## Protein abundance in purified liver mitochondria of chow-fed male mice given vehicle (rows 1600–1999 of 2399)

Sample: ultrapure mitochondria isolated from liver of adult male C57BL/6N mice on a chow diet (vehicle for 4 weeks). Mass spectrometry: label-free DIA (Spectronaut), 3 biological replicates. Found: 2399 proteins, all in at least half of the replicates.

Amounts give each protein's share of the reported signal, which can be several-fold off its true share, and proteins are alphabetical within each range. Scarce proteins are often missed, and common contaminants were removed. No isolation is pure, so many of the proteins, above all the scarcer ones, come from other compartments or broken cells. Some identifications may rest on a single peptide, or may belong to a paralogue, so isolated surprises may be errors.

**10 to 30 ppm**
symbol,known location
2310061I04Rik,
Abcb6,cell membrane and mitochondrion
Abce1,cytoplasm and mitochondrion
Abhd12,endoplasmic reticulum and mitochondrion
Acaca,cytoplasm and cytosol
Acacb,mitochondrion
Acat3,
Acly,cytoplasm and cytosol
Aco1,cytoplasm and cytosol
Acot1,cytoplasm and cytosol
Acp2,lysosome
Adck1,mitochondrion
Adipor2,cell membrane
Adk,nucleus and cytoplasm
Agpat5,endoplasmic reticulum and nucleus
Agt,secreted
Alg2,endoplasmic reticulum
Alg8,endoplasmic reticulum
Antkmt,mitochondrion
Anxa2,secreted and extracellular space
Aox3,cytoplasm
Ap1b1,cytoplasmic vesicle and clathrin-coated vesicle membrane
Apoa4,secreted
Apom,secreted
Aqp1,cell membrane
Arf5,Golgi and cytoplasm
Arf6,cytoplasm and cytosol
Arfgap2,cytoplasm and Golgi
Arhgdia,cytoplasm
Arhgdib,cytoplasm and cytosol
Arpc1b,cytoplasm and cytoskeleton
Arpc2,cytoplasm and cytoskeleton
Asgr2,membrane
Atp6v1a,cytoplasm and cytosol
Atpsckmt,mitochondrion
B4gat1,Golgi
Banf1,nucleus and chromosome
Bax,mitochondrion and cytoplasm
Bcl2l1,mitochondrion and nucleus
Bdh2,cytoplasm
Bgn,secreted and extracellular space
Bpnt2,Golgi
C1rl,secreted
C6,secreted and target cell membrane
Cald1,
Capza2,
Capzb,cytoplasm and cytoskeleton
Card19,endoplasmic reticulum and mitochondrion
Cbs,cytoplasm and nucleus
Ccdc134,endoplasmic reticulum and secreted
Ccdc167,membrane
Cct5,cytoplasm and cytoskeleton
Cd47,cell membrane
Cd82,cell membrane and cytoplasmic vesicle
Cdh2,cell membrane and sarcolemma
Cds2,endoplasmic reticulum
Cebpzos,mitochondrion
Ces1a,
Cfb,secreted and cell surface
Chchd5,mitochondrion
Chid1,secreted and lysosome
Chil3,secreted and rough endoplasmic reticulum lumen
Cideb,lipid droplet and endoplasmic reticulum
Clic4,cytoplasm and cytoskeleton
COA4,mitochondrion
Coa5,
Cobll1,
Copa,cytoplasm and Golgi
Copb2,cytoplasm and cytosol
Copz1,cytoplasm and Golgi
Coq10b,mitochondrion
Cpn2,secreted
Crip2,
Csad,
Ctnna1,cytoplasm and cytoskeleton
Ctnnb1,cytoplasm and nucleus
Ctnnd1,
Ctso,lysosome
Cttn,cytoplasm and cytoskeleton
Cuta,
Cyb5d2,secreted
Cybc1,endoplasmic reticulum
Cyp11b1,
Cyp20a1,membrane
Cyp2u1,endoplasmic reticulum and microsome membrane
Cyp39a1,endoplasmic reticulum and microsome membrane
Cyp4a12b,endoplasmic reticulum and microsome membrane
D2hgdh,mitochondrion
Dcn,secreted and extracellular space
Ddi2,cytoplasm and cytosol
Ddo,peroxisome and cytoplasm
Ddx1,nucleus and cytoplasm
Ddx5,nucleus and nucleolus
Dhrs13,secreted
Dipk2a,Golgi and cytoplasmic vesicle
Dlg1,cell membrane and basolateral cell membrane
Dnajc1,endoplasmic reticulum and nucleus
Dnajc25,membrane
Dnajc30,mitochondrion
Dnase2,lysosome
Dnm1l,cytoplasm and cytosol
Dnm2,cytoplasm and cytoskeleton
Dpys,
Dpysl2,cytoplasm and cytosol
Drg1,nucleus and cytoplasm
Dstn,
Ecm1,secreted and extracellular space
Edf1,cytoplasm and nucleus
Eefsec,cytoplasm and nucleus
Ehd3,recycling endosome membrane and cell membrane
Eif3c,cytoplasm
Eif4g1,cytoplasm and nucleus
Elac2,mitochondrion and nucleus
Elmod2,
Elovl1,endoplasmic reticulum
Emd,nucleus
Epdr1,lysosome and secreted
Eps8l2,cytoplasm and cell projection
Ergic3,endoplasmic reticulum and Golgi
Erh,nucleus
Erlin1,endoplasmic reticulum
Espn,cytoplasm and cytoskeleton
Esyt1,endoplasmic reticulum and cell membrane
Etnppl,mitochondrion
Exd2,mitochondrion and nucleus
Exog,mitochondrion
Fabp2,cytoplasm
Fabp4,cytoplasm and nucleus
Fam234a,membrane
Fam3c,secreted and cytoplasmic vesicle
Farp1,cell membrane and synapse
Farsb,cytoplasm
Fastkd5,mitochondrion
Fkbp1a,cytoplasm and cytosol
Flot2,cell membrane and membrane
Foxred1,mitochondrion
Fundc2,mitochondrion and nucleus
Galc,lysosome
Galk1,
Gatm,mitochondrion
Gde1,cell membrane and cytoplasmic vesicle membrane
Gjb1,cell membrane and cell junction
Glg1,cell membrane and Golgi
Glrx,cytoplasm
Gm28778,
Gm45808,
Gm4756,
Gm4788,
Gm56451,
Gnai2,cytoplasm and cytoskeleton
Gnb1,
Golgb1,
Golim4,
Gosr1,Golgi
Got1,cytoplasm
Gspt1,
Gstt2,cytoplasm and cytosol
Gtpbp8,
Herpud1,endoplasmic reticulum
Hgd,
Hic2,nucleus
Hint1,cytoplasm and nucleus
Hmgb1,nucleus and cytoplasm
Hnrnpab,nucleus and cytoplasm
Hnrnpd,nucleus and cytoplasm
Hpn,apical cell membrane and cell membrane
Hsdl1,mitochondrion
Hspa1b/Hspa1a,cytoplasm and cytoskeleton
Hyal1,secreted and lysosome
Ier3ip1,endoplasmic reticulum
Ighm,secreted and cell membrane
Ilvbl,endoplasmic reticulum
Immp2l,mitochondrion
Itih2,secreted
Itih4,secreted
Itm2b,Golgi and cell membrane
Jagn1,endoplasmic reticulum
Kars1,cytoplasm and cytosol
Khk,
Kif13b,
Ktn1,
Lgals8,cytoplasmic vesicle and cytoplasm
Lima1,cytoplasm and cell junction
Lin7c,cell membrane and basolateral cell membrane
Lnpk,endoplasmic reticulum
Lrg1,
Lrp1,cell membrane and membrane
Lss,endoplasmic reticulum
Lyn,cell membrane and nucleus
Lyrm2,mitochondrion
M6pr,lysosome
Man2b2,secreted
Manbal,
Marchf6,endoplasmic reticulum
Marcks,cell membrane and cytoplasm
Mars2,mitochondrion
Mcl1,membrane and cytoplasm
Mdp1,
Me2,mitochondrion
Metap1d,mitochondrion
Mgat2,Golgi
Mia3,
Micu1,mitochondrion
Mmgt1,endoplasmic reticulum and Golgi
Mrm2,mitochondrion
Mrpl10,mitochondrion
Mrpl30,mitochondrion
Mrpl35,mitochondrion
Mrpl42,mitochondrion
Mrpl57,mitochondrion
Mrps11,mitochondrion
Mrps36,
Msrb1,cytoplasm and nucleus
Mtfmt,mitochondrion
Mtg1,mitochondrion
Mthfsl,
Mtnd4,mitochondrion
Mtrf1,mitochondrion
Mtrf1l,mitochondrion
Mtrfr,mitochondrion
Mvp,cytoplasm and nucleus
Myo18a,Golgi and cytoplasm
Ncstn,membrane and cytoplasmic vesicle membrane
Ndst1,Golgi
Neu1,lysosome and cell membrane
Nfxl1,
Nhlrc3,
Nif3l1,cytoplasm and nucleus
Nme6,
Nmnat3,mitochondrion
Nsun4,mitochondrion
Nt5c3a,cytoplasm
Nt5dc3,
Odr4,membrane
Ormdl3,endoplasmic reticulum
Os9,endoplasmic reticulum
Oxnad1,
Pars2,mitochondrion
Pbld2,
Pcdh1,
Pck2,mitochondrion
Pcmt1,cytoplasm and cytosol
Pctp,cytoplasm
Pdcd6ip,cytoplasm and cytosol
Pdlim5,postsynaptic density and presynapse
Pemt,endoplasmic reticulum and mitochondrion
Pet100,membrane and mitochondrion
Pex2,
Pgam1,
Pgap1,endoplasmic reticulum
Pgls,cytoplasm
Pgm1,cytoplasm
Pgs1,mitochondrion
Picalm,cell membrane and membrane
Pip4p2,late endosome membrane and lysosome
Pitpnb,Golgi and endoplasmic reticulum
Pls3,cytoplasm
Plxnb2,cell membrane
Poglut1,endoplasmic reticulum
Polg2,mitochondrion
Polrmt,mitochondrion
Ppa1,cytoplasm
Ppp2r1a,cytoplasm and nucleus
Pptc7,mitochondrion
Prcp,lysosome
Prelp,secreted and extracellular space
Prorp,mitochondrion
Prxl2b,cytoplasm and cytosol
Psma1,cytoplasm and nucleus
Ptbp1,nucleus
Ptms,
Ptpn1,endoplasmic reticulum
Pusl1,
Q91V76,nucleus and cytoplasm
Q9CRC3,
Qprt,
Rab17,recycling endosome membrane and melanosome
Rala,cell membrane and cleavage furrow
Ralb,cell membrane and midbody
Ran,nucleus and cytoplasm
Retreg3,endoplasmic reticulum
Rhoa,cell membrane and cytoplasm
Rhog,cell membrane
Rpl37a,cytoplasm
Rps10,cytoplasm and nucleus
Rps12,nucleus and nucleolus
Rps16,cytoplasm and nucleus
Rps17,cytoplasm and nucleus
Rps23,cytoplasm and cytosol
Rps24,cytoplasm and nucleus
Rps5,cytoplasm and nucleus
Rps7,cytoplasm and cytoskeleton
Rras,cell membrane
Rtcb,nucleus and cytoplasm
RTRAF,nucleus and cytoplasm
Sars1,cytoplasm and nucleus
Scamp3,membrane
Sdc4,membrane and secreted
Sdf2,secreted
Sdhaf3,mitochondrion
Sec24a,cytoplasmic vesicle and copii-coated vesicle membrane
Sec31a,cytoplasm and cytoplasmic vesicle
Selenot,endoplasmic reticulum
Septin7,cytoplasm and chromosome
Septin9,cytoplasm and cytoskeleton
Serpind1,
Serping1,secreted
Serpinh1,endoplasmic reticulum
Siae,lysosome and cytoplasm
Sil1,endoplasmic reticulum
Sirt4,mitochondrion
Skp1,
Slc16a2,cell membrane and apical cell membrane
Slc25a19,mitochondrion
Slc25a30,mitochondrion
Slc25a32,mitochondrion
Slc27a4,endoplasmic reticulum
Slc31a1,cell membrane and early endosome membrane
Slc33a1,endoplasmic reticulum
Slc35b2,Golgi
Slc38a4,cell membrane and cell projection
Slc39a14,cell membrane and apical cell membrane
Slc7a2,cell membrane
Slmap,cell membrane and sarcolemma
Smim10l1,
Smim12,membrane
Smim8,membrane
Smlr1,
Smpd1,lysosome and lipid droplet
Smpd2,cell membrane
Smpdl3a,secreted
Snap23,cell membrane and synapse
Snap29,cytoplasm and Golgi
Spns1,lysosome
Sptbn1,cytoplasm and cytoskeleton
Sqstm1,cytoplasmic vesicle and autophagosome
Srsf5/Srsf6/Srsf4,nucleus
St3gal1,Golgi and secreted
St6gal1,Golgi and secreted
Steap4,cell membrane and Golgi
Stx5,endoplasmic reticulum and Golgi
Sub1,nucleus
Sult2a8,cytoplasm and cytosol
Sumo2/Sumo3,nucleus and pml body
Tap2,endoplasmic reticulum
Tapt1,cytoplasm and cytoskeleton
Tars1,cytoplasm
TCAIM,mitochondrion
Tdo2,
Tfg,
Tgoln1,cell membrane and Golgi
Tlcd4,membrane
Tm9sf1,lysosome and cytoplasmic vesicle
Tmed1,cell membrane and endoplasmic reticulum
Tmem120a,cell membrane and nucleus
Tmem223,mitochondrion
Tmem254,membrane
Tmem41b,endoplasmic reticulum and endomembrane system
Tmem43,endoplasmic reticulum and nucleus
Tmx3,endoplasmic reticulum
Tmx4,nucleus and endoplasmic reticulum
Tor1aip1,nucleus
Tpm3,cytoplasm and cytoskeleton
Trim14,mitochondrion and cytoplasmic vesicle
Tspan9,membrane
Ttc19,mitochondrion
Ttc36,
Ttc39c,
Txnrd3,cytoplasm and nucleus
Ube2l3,nucleus and cytoplasm
Ube2n,nucleus and cytoplasm
Ube2v1/Ube2v2,nucleus
Ugdh,
Uqcc5,mitochondrion
Usp2,cytoplasm and perinuclear region
Usp30,mitochondrion
Vamp8,lysosome and late endosome membrane
Vim,cytoplasm and cytoskeleton
Vnn1,cell membrane
Vps13d,
Vti1b,early endosome membrane and late endosome membrane
Vwa5a,
Wars2,mitochondrion
Wdr1,cytoplasm and cytoskeleton
Ykt6,cytoplasm and cytosol
Ywhab,cytoplasm and melanosome
Ywhae,nucleus and cytoplasm
Ywhaq,cytoplasm
Zfpl1,Golgi

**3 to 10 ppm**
symbol,known location
Apoc4,secreted
Col6a1,secreted and extracellular space
Cox18,mitochondrion
Dtd1,nucleus and cytoplasm
Gls,mitochondrion and cytoplasm
Pip4p1,late endosome membrane and lysosome
Rab4a,membrane and cytoplasm
Rtn4,endoplasmic reticulum and cell membrane
Selenos,endoplasmic reticulum and cytoplasm
Syncrip,nucleus and nucleoplasm
Tubb2a,cytoplasm and cytoskeleton